Lipid composition of Arabidopsis thaliana Col-0 seedling leaves grown on nitrogen-replete medium

Wild-type Arabidopsis seedlings were grown hydroponically in nitrogen-replete medium, and their aerial tissue was harvested separately from the roots at 11 days. Membrane lipids, including phospholipids, lysophospholipids and the chloroplast galactolipids MGDG and DGDG, were quantified by direct-infusion tandem mass spectrometry. Species are named by head group and total acyl carbons:double bonds.

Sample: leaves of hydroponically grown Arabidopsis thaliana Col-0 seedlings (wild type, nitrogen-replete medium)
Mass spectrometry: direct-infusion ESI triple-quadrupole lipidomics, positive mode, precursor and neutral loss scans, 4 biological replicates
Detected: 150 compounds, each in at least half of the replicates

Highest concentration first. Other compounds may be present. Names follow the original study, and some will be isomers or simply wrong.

MGDG 34:6
MGDG 36:6
DGDG 36:6
MGDG 34:5
PC 36:4
PC 34:2
MGDG 36:5
PI 34:2
PC 36:5
PG 34:3
PG 34:4
MGDG 34:4
PC 34:3
PE 34:2
PI 34:3
MGDG 34:3
PG 34:2
DGDG 34:3
MGDG 36:4
PE 36:4
PC 36:3
DGDG 36:5
DGDG 38:6
PC 36:6
PE 36:5
PE 34:3
PG 34:1
PC 36:2
PG 32:1
DGDG 36:4
MGDG 34:1
MGDG 34:2
PC 34:1
DGDG 34:2
MGDG 38:6
DGDG 34:6
DGDG 38:5
PE 36:3
PG 32:0
DGDG 34:1
DGDG 34:5
MGDG 36:3
PE 36:2
PA 34:2
MGDG 38:5
PI 36:3
PI 36:4
DGDG 36:3
PI 36:2
PC 38:2
PI 34:1
PC 34:4
PC 40:3
PI 36:6
PI 36:5
PE 36:6
PC 40:4
PC 38:4
DGDG 34:4
PC 38:3
PS 34:2
PS 42:2
PA 36:4
PS 42:3
LPG 16:0
PG 34:0
LPG 18:3
PE 42:2
PC 38:5
PA 34:3
PI 32:3
PC 36:1
PS 34:3
PS 40:2
PA 36:5
PS 38:2
PE 40:2
MGDG 38:4
PE 38:4
PE 34:1
PS 38:3
PS 36:2
DGDG 38:4
PE 42:3
PC 40:2
PE 38:3
LPG 18:2
PS 36:3
PS 40:3
PC 40:5
PG 36:4
DGDG 36:1 — found in 3 of 4
PG 36:6
PA 36:3
PI 32:1
PI 34:4
PC 38:6
PG 36:5
DGDG 36:2
PG 36:3
PE 38:5
LPC 18:2
PS 36:4
LPG 18:1 — found in 3 of 4
PG 36:2
PI 32:0
PA 36:6
PA 34:1
LPG 16:1 — found in 3 of 4
PA 36:2
PE 34:4
PC 32:0
PS 38:4
PS 42:4
PE 40:3
DGDG 38:3 — found in 3 of 4
PE 42:4
PE 32:2
PS 36:5
PE 32:3
LPC 16:0
LPC 18:3
LPE 18:2 — found in 3 of 4
PE 32:1
PE 38:6
MGDG 38:3 — found in 3 of 4
PS 34:4
LPC 18:1
PG 36:1
PS 36:6
PS 38:5
LPC 18:0
PS 34:1 — found in 3 of 4
LPE 18:3
PS 40:4
PE 36:1 — found in 2 of 4
LPE 16:0
PA 32:0
PA 34:4
PS 44:2
LPC 16:1
PS 44:3
PS 42:1 — found in 3 of 4
PA 34:5
PS 38:6 — found in 3 of 4
LPE 16:1 — found in 2 of 4
PS 36:1 — found in 2 of 4
PS 40:1 — found in 2 of 4
PS 38:1 — found in 2 of 4
PA 34:6 — found in 2 of 4

Monogalactosyldiacylglycerol species, especially MGDG 34:6 and 36:6, lead the list, which fits the abundance of thylakoid membranes in leaf tissue. Arabidopsis is a '16:3 plant', so MGDG 34:6 (18:3/16:3) from the prokaryotic plastid pathway is expected to be prominent. PG 34:4, which likely carries the thylakoid-specific trans-16:1 acyl chain, is also among the more abundant species.